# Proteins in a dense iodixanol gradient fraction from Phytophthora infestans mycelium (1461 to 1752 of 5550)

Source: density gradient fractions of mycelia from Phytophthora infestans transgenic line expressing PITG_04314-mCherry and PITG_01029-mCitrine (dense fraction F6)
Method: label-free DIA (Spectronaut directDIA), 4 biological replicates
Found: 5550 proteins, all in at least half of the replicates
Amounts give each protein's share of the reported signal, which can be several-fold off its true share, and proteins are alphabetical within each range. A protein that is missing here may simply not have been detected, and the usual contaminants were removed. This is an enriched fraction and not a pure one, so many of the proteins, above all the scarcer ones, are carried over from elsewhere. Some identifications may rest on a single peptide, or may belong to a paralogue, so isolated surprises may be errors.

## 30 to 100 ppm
Gene,Protein name
PITG_00052,periodic tryptophan protein 2
PITG_00212,conserved hypothetical protein
PITG_00236,"cyclin-H, putative"
PITG_00254,"mitogen-activated protein kinase, putative"
PITG_00552,memo-like protein
PITG_00791,"DEAD/DEAH box RNA helicase, putative"
PITG_01044,"DNA repair protein RAD50, putative"
PITG_01580,conserved hypothetical protein
PITG_01614,"carbon catabolite repressor protein, putative"
PITG_01654,"Delta(5) fatty acid desaturase, putative"
PITG_01680,RNA-binding protein PNO1-like protein
PITG_01682,conserved hypothetical protein
PITG_01756,"negative elongation factor, putative"
PITG_01851,"homogentisate 1,2-dioxygenase"
PITG_01997,"dynein 1 light intermediate chain, putative"
PITG_02162,ATP-dependent Clp protease ATP-binding subunit clpX
PITG_02197,"DNA topoisomerase, putative"
PITG_02337,"exonuclease, putative"
PITG_02347,conserved hypothetical protein
PITG_02446,"cyclin-dependent kinase, putative"
PITG_02458,conserved hypothetical protein
PITG_02468,conserved hypothetical protein
PITG_02561,"ubiquitin-specific protease, putative"
PITG_02621,"CTP synthase, putative"
PITG_02695,striatin-3 family protein
PITG_02780,conserved hypothetical protein
PITG_03065,conserved hypothetical protein
PITG_03224,conserved hypothetical protein
PITG_03300,U4/U6 small nuclear ribonucleoprotein Prp31
PITG_03427,"tyrosine aminotransferase, putative"
PITG_03548,"nucleolar protein, putative"
PITG_03672,RIO kinase
PITG_03675,"DEAD/DEAH box RNA helicase, putative"
PITG_03696,conserved hypothetical protein
PITG_03936,ras protein let-60
PITG_04002,conserved hypothetical protein
PITG_04627,myosin-like protein
PITG_04845,conserved hypothetical protein
PITG_04956,conserved hypothetical protein
PITG_05156,secretory protein OPEL
PITG_05317,"transcriptional adapter 2-alpha, putative"
PITG_05517,regulatory-associated protein of mTOR
PITG_05538,conserved hypothetical protein
PITG_05587,"protein kinase, putative"
PITG_05991,"FKBP-type peptidyl-prolyl cis-trans isomerase, putative"
PITG_06015,"glucokinase, putative"
PITG_06841,conserved hypothetical protein
PITG_06873,"aspartyl-tRNA synthetase, putative"
PITG_06891,"S-formylglutathione hydrolase, putative"
PITG_06903,conserved hypothetical protein
PITG_06906,conserved hypothetical protein
PITG_06911,"translation initiation factor IF-2, putative"
PITG_07278,"protein kinase, putative"
PITG_07314,conserved hypothetical protein
PITG_07341,conserved hypothetical protein
PITG_07354,acylamino-acid-releasing enzyme
PITG_08044,conserved hypothetical protein
PITG_08659,conserved hypothetical protein
PITG_08660,conserved hypothetical protein
PITG_08740,conserved hypothetical protein
PITG_09394,pyruvate kinase
PITG_09508,"ubiquitin carboxyl-terminal hydrolase, putative"
PITG_09564,vacuolar protein sorting-associated protein 41
PITG_09703,unc-45 family protein
PITG_09705,"SUMO-conjugating enzyme (SCE), putative"
PITG_10068,polycomb-like protein
PITG_10316,RNA exonuclease 4
PITG_10664,Intraflagellar Transport Protein 122
PITG_10813,"endoplasmic reticulum metallopeptidase, putative"
PITG_10817,nonsense transcript regulator
PITG_10878,conserved hypothetical protein
PITG_10940,"aldehyde dehydrogenase, mitochondrial precursor"
PITG_11152,conserved hypothetical protein
PITG_11424,conserved hypothetical protein
PITG_11489,"fatty-acid-CoA ligase, putative"
PITG_11587,"inositol-3,4-bisphosphate 4-phosphatase, putative"
PITG_11704,"lectin, putative"
PITG_11727,conserved hypothetical protein
PITG_12141,"H - or Na -translocating F-type, V-type and A-type ATPase (F-ATPase) Superfamily"
PITG_12289,"H - or Na -translocating F-type, V-type and A-type ATPase (F-ATPase) Superfamily"
PITG_12427,conserved hypothetical protein
PITG_12504,Mitochondrial Carrier (MC) Family
PITG_12867,"tRNA (guanine-N(1)-)-methyltransferase, putative"
PITG_12876,"RNA-binding protein, putative"
PITG_12892,"thioredoxin-like protein, putative"
PITG_13159,conserved hypothetical protein
PITG_13393,"RNA-binding protein, putative"
PITG_13716,conserved hypothetical protein
PITG_14249,conserved hypothetical protein
PITG_14469,conserved hypothetical protein
PITG_14640,conserved hypothetical protein
PITG_14807,tubulin gamma chain
PITG_14818,"guanylate-binding protein, putative"
PITG_14921,conserved hypothetical protein
PITG_14935,Mitochondrial Carrier (MC) Family
PITG_15089,"ribosomal protein S6 kinase, putative"
PITG_15615,"short/branched chain specific acyl-CoA dehydrogenase, putative"
PITG_16104,"cryptochrome, putative"
PITG_16695,N-acetyltransferase 5
PITG_17072,"U4/U6 small nuclear ribonucleoprotein Prp4, putative"
PITG_17298,"tRNA (cytosine-5-)-methyltransferase, putative"
PITG_17359,"calcium/calmodulin-dependent protein kinase kinase, putative"
PITG_17507,"glucosylceramidase, putative"
PITG_17699,"pre-rRNA-processing protein ESF1, putative"
PITG_17747,"H - or Na -translocating F-type, V-type and A-type ATPase (F-ATPase) Superfamily"
PITG_17787,Arsenite-Antimonite (ArsAB) Efflux Family
PITG_17869,conserved hypothetical protein
PITG_18094,conserved hypothetical protein
PITG_18103,"Poly(A) RNA polymerase, putative"
PITG_18312,conserved hypothetical protein
PITG_18355,conserved hypothetical protein
PITG_18372,myotubularin-like protein
PITG_18962,"DNA repair protein, putative"
PITG_19038,conserved hypothetical protein
PITG_19164,Mitochondrial Protein Translocase (MPT) Family
PITG_19411,conserved hypothetical protein
PITG_19419,conserved hypothetical protein
PITG_19868,"tRNA-dihydrouridine synthase, putative"
PITG_20193,"Rab5 family GTPase, putative"
PITG_20204,conserved hypothetical protein
PITG_20463,"vacuolar protein sorting-associated protein 33A, putative"
PITG_20790,"DEAD/DEAH box RNA helicase, putative"
PITG_21397,"ribose-phosphate pyrophosphokinase, putative"

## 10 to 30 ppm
Gene name,Protein
PITG_00058,protease inhibitor EpiC4
PITG_00308,conserved hypothetical protein
PITG_00444,conserved hypothetical protein
PITG_00505,"ubiquitin-conjugating enzyme E2, putative"
PITG_00518,"nucleoredoxin, putative"
PITG_00717,myosin-like protein
PITG_01035,"pseudouridylate synthase, putative"
PITG_01050,Amino Acid-Polyamine-Organocation (APC) Family
PITG_01086,conserved hypothetical protein
PITG_01144,conserved hypothetical protein
PITG_01242,"condensin complex subunit 2, putative"
PITG_01683,conserved hypothetical protein
PITG_01768,DAHP synthase
PITG_01867,"splicing factor U2af large subunit, putative"
PITG_01896,conserved hypothetical protein
PITG_01913,"dihydroorotate dehydrogenase, mitochondrial precursor"
PITG_02035,conserved hypothetical protein
PITG_02362,P-type ATPase (P-ATPase) Superfamily
PITG_02483,"3-ketodihydrosphingosine reductase, putative"
PITG_02524,conserved hypothetical protein
PITG_02532,Ca2 :Cation Antiporter (CaCA) Family
PITG_02718,conserved hypothetical protein
PITG_02754,conserved hypothetical protein
PITG_02755,"structural maintenance of chromosomes protein 5, putative"
PITG_02800,conserved hypothetical protein
PITG_02998,"S-adenosyl-L-methionine-dependent methyltransferase, putative"
PITG_03027,"UDP-N-acetylhexosamine pyrophosphorylase, putative"
PITG_03103,conserved hypothetical protein
PITG_03229,"glutathione S-transferase, putative"
PITG_03234,"DEAD/DEAH box RNA helicase, putative"
PITG_03393,"autophagy-related protein, putative"
PITG_03464,"aldehyde dehydrogenase, putative"
PITG_03614,signal recognition particle receptor subunit alpha
PITG_03660,"60S ribosomal protein L6, putative"
PITG_03716,conserved hypothetical protein
PITG_03899,conserved hypothetical protein
PITG_04333,"3-oxo-5-alpha-steroid 4-dehydrogenase, putative"
PITG_04488,hypothetical protein
PITG_04663,conserved hypothetical protein
PITG_04712,conserved hypothetical protein
PITG_04842,conserved hypothetical protein
PITG_04910,serine/threonine protein kinase
PITG_05009,conserved hypothetical protein
PITG_05227,conserved hypothetical protein
PITG_05245,"imidazole glycerol phosphate synthase hisHF, putative"
PITG_05360,conserved hypothetical protein
PITG_05494,conserved hypothetical protein
PITG_05500,conserved hypothetical protein
PITG_05561,conserved hypothetical protein
PITG_05601,conserved hypothetical protein
PITG_05757,"structural maintenance of chromosomes protein, putative"
PITG_05843,conserved hypothetical protein
PITG_05990,"myb-like DNA-binding protein, putative"
PITG_06048,"eukaryotic initiation factor 4A-III, putative"
PITG_06274,"ubiquitin-specific protease, putative"
PITG_06424,formin-homology 2 domain-containing protein
PITG_06507,conserved hypothetical protein
PITG_06647,conserved hypothetical protein
PITG_06853,conserved hypothetical protein
PITG_06889,"peptidase, putative"
PITG_07047,"THO complex subunit, putative"
PITG_07055,"ribosomal protein S6 kinase, putative"
PITG_07162,sideroflexin-1-like protein
PITG_07573,conserved hypothetical protein
PITG_07701,ubiquinone/menaquinone biosynthesis methyltransferase ubiE
PITG_07956,conserved hypothetical protein
PITG_07995,"cyclin-dependent kinase, putative"
PITG_08002,"glucosylceramidase, putative"
PITG_08305,conserved hypothetical protein
PITG_08661,CDK5 regulatory subunit-associated protein 1
PITG_08702,conserved hypothetical protein
PITG_08704,"fatty acid desaturase, putative"
PITG_08749,conserved hypothetical protein
PITG_08919,conserved hypothetical protein
PITG_08991,"insulin-degrading-like enzyme, metalloprotease family M16A, putative"
PITG_08996,conserved hypothetical protein
PITG_09131,conserved hypothetical protein
PITG_09222,conserved hypothetical protein
PITG_09310,"6-phosphofructo-2-kinase/fructose-2, 6-biphosphatase, putative"
PITG_09324,crinkler (CRN) family protein
PITG_09447,conserved hypothetical protein
PITG_09598,"U4/U6.U5 tri-snRNP-associated protein, putative"
PITG_09702,conserved hypothetical protein
PITG_09760,mucin-like protein
PITG_09835,"COP9 signalosome complex subunit, putative"
PITG_09863,septum site-determining protein minD
PITG_09873,"pre-mRNA-splicing factor SPF27, putative"
PITG_09874,conserved hypothetical protein
PITG_09932,"translation initiation factor eIF-2B subunit epsilon, putative"
PITG_09941,myosin-like protein
PITG_10015,glutamate-rich WD repeat-containing protein
PITG_10087,conserved hypothetical protein
PITG_10119,"ubiquitin-specific protease, putative"
PITG_10201,conserved hypothetical protein
PITG_10440,conserved hypothetical protein
PITG_10590,"kynurenine-oxoglutarate transaminase, putative"
PITG_10711,"PpiC-type peptidyl-prolyl cis-trans isomerase, putative"
PITG_10881,kinesin-like protein
PITG_10938,"protein phosphatase 2C, putative"
PITG_10998,Glycogen Synthase Kinase 3 beta
PITG_11225,P-type ATPase (P-ATPase) Superfamily
PITG_11247,heat shock 70 kDa protein
PITG_11736,conserved hypothetical protein
PITG_11789,conserved hypothetical protein
PITG_11888,conserved hypothetical protein
PITG_11965,conserved hypothetical protein
PITG_11998,"chromatin modification-related protein EAF3, putative"
PITG_12104,"ATP-dependent DNA helicase 2 subunit, putative"
PITG_12140,peroxisomal Lon protease
PITG_12152,ribonuclease HII
PITG_12260,protein transporter Sec24
PITG_12286,ADP-ribosylation factor family
PITG_12343,conserved hypothetical protein
PITG_12428,conserved hypothetical protein
PITG_12489,"protein arginine N-methyltransferase, putative"
PITG_12694,protein transport protein SEC13
PITG_12746,conserved hypothetical protein
PITG_12833,conserved hypothetical protein
PITG_12988,conserved hypothetical protein
PITG_13165,"D-3-phosphoglycerate dehydrogenase, putative"
PITG_13250,Mitochondrial Protein Translocase (MPT) Family
PITG_13268,"p21-activated protein kinase-interacting protein, putative"
PITG_13618,WD repeat protein pop3
PITG_13620,conserved hypothetical protein
PITG_13687,"pre-mRNA-splicing factor ATP-dependent RNA helicase, putative"
PITG_13842,conserved hypothetical protein
PITG_13862,conserved hypothetical protein
PITG_13960,"endoribonuclease L-PSP, putative"
PITG_13977,"serine/threonine-protein phosphatase 6 regulatory subunit, putative"
PITG_14044,"transcription initiation factor TFIID subunit 2, putative"
PITG_14137,"histone-lysine N-methyltransferase, putative"
PITG_14349,Crinkler (CRN) family protein
PITG_14623,"mediator of RNA polymerase II transcription subunit, putative"
PITG_14641,"glutathione peroxidase, putative"
PITG_14808,"ferrochelatase, mitochondrial precursor"
PITG_14863,"NADH-ubiquinone oxidoreductase, putative"
PITG_15149,conserved hypothetical protein
PITG_15470,conserved hypothetical protein
PITG_15653,small nuclear ribonucleoprotein G
PITG_15696,TFIIH basal transcription factor complex helicase subunit
PITG_15787,conserved hypothetical protein
PITG_15791,"glycoside hydrolase, putative"
PITG_15834,"transmembrane protein, putative"
PITG_15836,hypothetical protein
PITG_16004,conserved hypothetical protein
PITG_16014,conserved hypothetical protein
PITG_16333,"ATP-dependent hsl protease ATP-binding subunit hslU, putative"
PITG_16446,"ribosomal protein S6 kinase, putative"
PITG_16956,"transglutaminase elicitor, putative"
PITG_17012,conserved hypothetical protein
PITG_17161,conserved hypothetical protein
PITG_17345,conserved hypothetical protein
PITG_17349,conserved hypothetical protein
PITG_17727,conserved hypothetical protein
PITG_17908,"urease accessory protein ureG, putative"
PITG_17958,"heme/steroid binding domain-containing protein, putative"
PITG_17998,"3-hydroxyisobutyrate dehydrogenase, putative"
PITG_18010,conserved hypothetical protein
PITG_18078,"alkaline phosphatase, putative"
PITG_18113,DNA-directed RNA polymerase II 36 kDa polypeptide A
PITG_18189,conserved hypothetical protein
PITG_18752,"small nuclear ribonucleoprotein-associated protein, putative"
PITG_19814,conserved hypothetical protein
PITG_20105,"putative methyltransferase, putative"
PITG_20203,"Hect-domain containing peotein, putative"
PITG_20331,conserved hypothetical protein
PITG_20528,conserved hypothetical protein
PITG_21219,conserved hypothetical protein
PITG_22719,phosphatidylinositol kinase (PIK-G2)